Cytochrome P450 86A2 (CYP86A2), Arabidopsis thaliana [O23066]

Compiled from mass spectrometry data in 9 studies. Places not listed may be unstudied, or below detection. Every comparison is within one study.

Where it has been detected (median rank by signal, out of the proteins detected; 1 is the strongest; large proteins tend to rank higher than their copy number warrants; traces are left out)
• leaf epidermis [no. 1100 of 3700 (1 study)]
• leaf epidermis (Arabidopsis thaliana with Fusarium graminearum) [no. 1200 of 3600 (1 study)]
• root [no. 2500 of 7300 (2 studies, 880 to 4100)]
• shoot [no. 2300 of 6100 (2 studies, 1000 to 3600)]
• leaf [no. 1800 of 3100 (1 study)]
• seedling [no. 3000 of 5200 (4 studies, 1900 to 3600)]

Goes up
• lincomycin vs untreated, in gun1-102 mutant, in 6-day-old Arabidopsis thaliana gun1-102 mutant seedlings: 2.3x (n=3)

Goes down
• pNHP2 line vs wild type, in leaves of 28-day-old Arabidopsis thaliana plants: 2.3x (n=3)